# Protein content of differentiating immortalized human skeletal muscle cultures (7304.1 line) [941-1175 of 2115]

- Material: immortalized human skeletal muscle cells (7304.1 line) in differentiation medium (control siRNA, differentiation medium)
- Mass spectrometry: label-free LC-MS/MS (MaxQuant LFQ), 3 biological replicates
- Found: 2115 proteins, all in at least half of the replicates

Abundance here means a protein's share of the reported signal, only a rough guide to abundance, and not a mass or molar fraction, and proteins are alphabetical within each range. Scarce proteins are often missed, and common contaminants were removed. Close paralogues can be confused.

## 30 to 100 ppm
- AASDHPPT – L-aminoadipate-semialdehyde dehydrogenase-phosphopantetheinyl transferase
- ABCF1 – ATP-binding cassette sub-family F member 1
- ABHD14B – Putative protein-lysine deacylase ABHD14B
- ACO1 – Cytoplasmic aconitate hydratase
- ACOT9 – Acyl-coenzyme A thioesterase 9, mitochondrial
- ACOX1 – Peroxisomal acyl-coenzyme A oxidase 1
- ACP1 – Low molecular weight phosphotyrosine protein phosphatase
- AGFG1 – Arf-GAP domain and FG repeat-containing protein 1
- AHCYL2 – Adenosylhomocysteinase 3
- ANP32E – Acidic leucine-rich nuclear phosphoprotein 32 family member E
- ANPEP – Aminopeptidase N
- ANXA4 – Annexin A4
- AP1G1 – AP-1 complex subunit gamma-1
- AP2S1 – AP-2 complex subunit sigma
- AP3M1 – AP-3 complex subunit mu-1
- API5 – Apoptosis inhibitor 5
- ARF6 – ADP-ribosylation factor 6
- ATP5ME – ATP synthase F(0) complex subunit e, mitochondrial
- BAG2 – BAG family molecular chaperone regulator 2
- BAG6 – Large proline-rich protein BAG6
- BASP1 – Brain acid soluble protein 1
- BDH2 – Dehydrogenase/reductase SDR family member 6
- BLMH – Bleomycin hydrolase
- BTF3L4 – Transcription factor BTF3 homolog 4
- CARHSP1 – Calcium-regulated heat-stable protein 1
- CAT – Catalase
- CBR1 – Carbonyl reductase [NADPH] 1
- CBX3 – Chromobox protein homolog 3
- CBX5 – Chromobox protein homolog 5
- CCDC47 – PAT complex subunit CCDC47
- CD44 – CD44 antigen
- CD59 – CD59 glycoprotein
- CD82 – CD82 antigen
- CHMP4B – Charged multivesicular body protein 4b
- CLASP1 – CLIP-associating protein 1
- CNPY2 – Protein canopy homolog 2
- COL1A1 – Collagen alpha-1(I) chain
- COPS6 – COP9 signalosome complex subunit 6
- COPS8 – COP9 signalosome complex subunit 8
- COX4I1 – Cytochrome c oxidase subunit 4 isoform 1, mitochondrial
- COX5A – Cytochrome c oxidase subunit 5A, mitochondrial
- CPNE3 – Copine-3
- CPPED1 – Serine/threonine-protein phosphatase CPPED1
- CPSF7 – Cleavage and polyadenylation specificity factor subunit 7
- CRYZ – Quinone oxidoreductase
- CSNK2A1/CSNK2A3 – Casein kinase II subunit alpha
- CTPS1 – CTP synthase 1
- CTSZ – Cathepsin Z
- CYB5B – Cytochrome b5 type B
- DDX19A/DDX19B – ATP-dependent RNA helicase DDX19A
- DDX46 – Probable ATP-dependent RNA helicase DDX46
- DIABLO – Diablo IAP-binding mitochondrial protein
- DNAJA2 – DnaJ homolog subfamily A member 2
- DNAJC10 – DnaJ homolog subfamily C member 10
- DNAJC8 – DnaJ homolog subfamily C member 8
- DPM1 – Dolichol-phosphate mannosyltransferase subunit 1
- DRG1 – Developmentally-regulated GTP-binding protein 1
- DYNC1LI1 – Cytoplasmic dynein 1 light intermediate chain 1
- EEA1 – Early endosome antigen 1
- EFTUD2 – 116 kDa U5 small nuclear ribonucleoprotein component
- EIF3H – Eukaryotic translation initiation factor 3 subunit H
- EMD – Emerin
- ENO2 – Gamma-enolase
- ERLIN2 – Erlin-2
- ERP44 – Endoplasmic reticulum resident protein 44
- EWSR1 – RNA-binding protein EWS
- EXOC7 – Exocyst complex component 7
- FAM120A – Constitutive coactivator of PPAR-gamma-like protein 1
- FBL – rRNA 2'-O-methyltransferase fibrillarin
- FBN1 – Fibrillin-1
- FKBP7 – Peptidyl-prolyl cis-trans isomerase FKBP7
- FUBP3 – Far upstream element-binding protein 3
- GBF1 – Golgi-specific brefeldin A-resistance guanine nucleotide exchange factor 1
- GDI1 – Rab GDP dissociation inhibitor alpha
- GGH – Gamma-glutamyl hydrolase
- GIT2 – ARF GTPase-activating protein GIT2
- GLIPR2 – Golgi-associated plant pathogenesis-related protein 1
- GLOD4 – Glyoxalase domain-containing protein 4
- GLRX3 – Glutaredoxin-3
- GMFB – Glia maturation factor beta
- GNG12 – Guanine nucleotide-binding protein G(I)/G(S)/G(O) subunit gamma-12
- GPC1 – Glypican-1
- GPX8 – Probable glutathione peroxidase 8
- GSTM3 – Glutathione S-transferase Mu 3
- H1-10 – Histone H1.10
- H2AZ2/H2AZ1 – Histone H2A.V
- HIBADH – 3-hydroxyisobutyrate dehydrogenase, mitochondrial
- HLA-A/HLA-H – HLA class I histocompatibility antigen, A alpha chain
- HMOX2 – Heme oxygenase 2
- HNRNPA0 – Heterogeneous nuclear ribonucleoprotein A0
- HPRT1 – Hypoxanthine-guanine phosphoribosyltransferase
- IGF2 – Insulin-like growth factor 2
- INF2 – Inverted formin-2
- INPPL1 – Phosphatidylinositol 3,4,5-trisphosphate 5-phosphatase 2
- IRGQ – Immunity-related GTPase family Q protein
- IST1 – IST1 homolog
- JPT2 – Jupiter microtubule associated homolog 2
- JSRP1 – Junctional sarcoplasmic reticulum protein 1
- KANK2 – KN motif and ankyrin repeat domain-containing protein 2
- KHDRBS1 – KH domain-containing, RNA-binding, signal transduction-associated protein 1
- KPNA3 – Importin subunit alpha-4
- LAMC1 – Laminin subunit gamma-1
- LETM1 – Mitochondrial proton/calcium exchanger protein
- LMCD1 – LIM and cysteine-rich domains protein 1
- LPP – Lipoma-preferred partner
- LRRFIP1 – Leucine-rich repeat flightless-interacting protein 1
- LSM6 – U6 snRNA-associated Sm-like protein LSm6
- LUC7L2 – Putative RNA-binding protein Luc7-like 2
- MCM2 – DNA replication licensing factor MCM2
- MCM3 – DNA replication licensing factor MCM3
- MCM4 – DNA replication licensing factor MCM4
- MCM5 – DNA replication licensing factor MCM5
- MCMBP – Mini-chromosome maintenance complex-binding protein
- MCTS1 – Malignant T-cell-amplified sequence 1
- ME2 – NAD-dependent malic enzyme, mitochondrial
- MLEC – Malectin
- MOB1A – MOB kinase activator 1A
- MTDH – Protein LYRIC
- MTHFD1L – Monofunctional C1-tetrahydrofolate synthase, mitochondrial
- NAA10 – N-alpha-acetyltransferase 10
- NAA50 – N-alpha-acetyltransferase 50
- NAE1 – NEDD8-activating enzyme E1 regulatory subunit
- NAGK – N-acetyl-D-glucosamine kinase
- NAPA – Alpha-soluble NSF attachment protein
- NCBP1 – Nuclear cap-binding protein subunit 1
- NCLN – BOS complex subunit NCLN
- NMT1 – Glycylpeptide N-tetradecanoyltransferase 1
- NOMO1/NOMO3 – BOS complex subunit NOMO1
- NRDC – Nardilysin
- NSUN2 – RNA cytosine C(5)-methyltransferase NSUN2
- NUP155 – Nuclear pore complex protein Nup155
- NUP214 – Nuclear pore complex protein Nup214
- OGDH – 2-oxoglutarate dehydrogenase complex component E1
- PABPC4 – Polyadenylate-binding protein 4
- PALM2AKAP2 – PALM2-AKAP2 fusion protein
- PCNP – PEST proteolytic signal-containing nuclear protein
- PDHA1 – Pyruvate dehydrogenase E1 component subunit alpha, somatic form, mitochondrial
- PDXK – Pyridoxal kinase
- PGM2L1 – Glucose 1,6-bisphosphate synthase
- PGM3 – Phosphoacetylglucosamine mutase
- PGRMC1 – Membrane-associated progesterone receptor component 1
- PICALM – Phosphatidylinositol-binding clathrin assembly protein
- PIN1 – Peptidyl-prolyl cis-trans isomerase NIMA-interacting 1
- PITPNB – Phosphatidylinositol transfer protein beta isoform
- PNP – Purine nucleoside phosphorylase
- POLR2B – DNA-directed RNA polymerase II subunit RPB2
- PPM1F – Protein phosphatase 1F
- PPP1CA – Serine/threonine-protein phosphatase PP1-alpha catalytic subunit
- PPP2R5D – Serine/threonine-protein phosphatase 2A 56 kDa regulatory subunit delta isoform
- PPP6C – Serine/threonine-protein phosphatase 6 catalytic subunit
- PRMT5 – Protein arginine N-methyltransferase 5
- PRPF40A – Pre-mRNA-processing factor 40 homolog A
- PRPS2 – Ribose-phosphate pyrophosphokinase 2
- PSAP – Prosaposin
- PTGFRN – Prostaglandin F2 receptor negative regulator
- PTPA – Serine/threonine-protein phosphatase 2A activator
- PYCR1 – Pyrroline-5-carboxylate reductase 1, mitochondrial
- RAB8A – Ras-related protein Rab-8A
- RANBP2 – E3 SUMO-protein ligase RanBP2
- RANGAP1 – Ran GTPase-activating protein 1
- RAP1B/RAP1BL/RAP1A – Ras-related protein Rap-1b
- RASA1 – Ras GTPase-activating protein 1
- RBM12 – RNA-binding protein 12
- RBM3 – RNA-binding protein 3
- RDH11 – Retinol dehydrogenase 11
- REXO2 – Oligoribonuclease, mitochondrial
- RNPEP – Aminopeptidase B
- ROCK2 – Rho-associated protein kinase 2
- RPL36 – Large ribosomal subunit protein eL36
- RPL36A – Large ribosomal subunit protein eL42
- RPL37A – Large ribosomal subunit protein eL43
- RPS26/RPS26P11 – Small ribosomal subunit protein eS26
- RPS27L – Ribosomal protein eS27-like
- RPS29 – Small ribosomal subunit protein uS14
- RPS6KA3 – Ribosomal protein S6 kinase alpha-3
- RRAS2 – Ras-related protein R-Ras2
- RSL1D1 – Ribosomal L1 domain-containing protein 1
- RTN3 – Reticulon-3
- S100A16 – Protein S100-A16
- SACS – Sacsin
- SART3 – Spliceosome associated factor 3, U4/U6 recycling protein
- SCCPDH – Saccharopine dehydrogenase-like oxidoreductase
- SCFD1 – Sec1 family domain-containing protein 1
- SDHA – Succinate dehydrogenase [ubiquinone] flavoprotein subunit, mitochondrial
- SEC61A1 – Protein transport protein Sec61 subunit alpha isoform 1
- SEPHS1 – Selenide, water dikinase 1
- SF3A3 – Splicing factor 3A subunit 3
- SF3B1 – Splicing factor 3B subunit 1
- SF3B2 – Splicing factor 3B subunit 2
- SH3BGRL – Adapter SH3BGRL
- SH3GLB1 – Endophilin-B1
- SIRT2 – NAD-dependent protein deacetylase sirtuin-2
- SLC16A3 – Monocarboxylate transporter 4
- SLC25A24 – Mitochondrial adenyl nucleotide antiporter SLC25A24
- SLC25A5 – ADP/ATP translocase 2
- SLK – STE20-like serine/threonine-protein kinase
- SMAP – Small acidic protein
- SMS – Spermine synthase
- SNRPA1 – U2 small nuclear ribonucleoprotein A'
- SNRPD2 – Small nuclear ribonucleoprotein Sm D2
- SNRPE – Small nuclear ribonucleoprotein E
- SNX2 – Sorting nexin-2
- SNX3 – Sorting nexin-3
- SRP54 – Signal recognition particle subunit SRP54
- SRP72 – Signal recognition particle subunit SRP72
- SRSF1 – Serine/arginine-rich splicing factor 1
- SRSF2 – Serine/arginine-rich splicing factor 2
- STK24 – Serine/threonine-protein kinase 24
- SUGT1 – Protein SGT1 homolog
- SUMF2 – Inactive C-alpha-formylglycine-generating enzyme 2
- SUN2 – SUN domain-containing protein 2
- SYNPO2L – Synaptopodin 2-like protein
- TERT – Telomerase reverse transcriptase
- TIGAR – Fructose-2,6-bisphosphatase TIGAR
- TJP1 – Tight junction protein 1
- TMED9 – Transmembrane emp24 domain-containing protein 9
- TMEM263 – Transmembrane protein 263
- TMX1 – Thioredoxin-related transmembrane protein 1
- TOMM70 – Mitochondrial import receptor subunit TOM70
- TSG101 – Tumor susceptibility gene 101 protein
- TTLL12 – Tubulin--tyrosine ligase-like protein 12
- TTN – Titin
- U2AF1 – Splicing factor U2AF 35 kDa subunit
- UBA6 – Ubiquitin-like modifier-activating enzyme 6
- UBQLN2 – Ubiquilin-2
- UBR4 – E3 ubiquitin-protein ligase UBR4
- UCHL3 – Ubiquitin carboxyl-terminal hydrolase isozyme L3
- UFL1 – E3 UFM1-protein ligase 1
- USP7 – Ubiquitin carboxyl-terminal hydrolase 7
- VPS4B – Vacuolar protein sorting-associated protein 4B
- VTA1 – Vacuolar protein sorting-associated protein VTA1 homolog
- XPOT – Exportin-T
- YTHDF3 – YTH domain-containing family protein 3
- ZC3HAV1L – Zinc finger CCCH-type antiviral protein 1-like
- ZNF207 – BUB3-interacting and GLEBS motif-containing protein ZNF207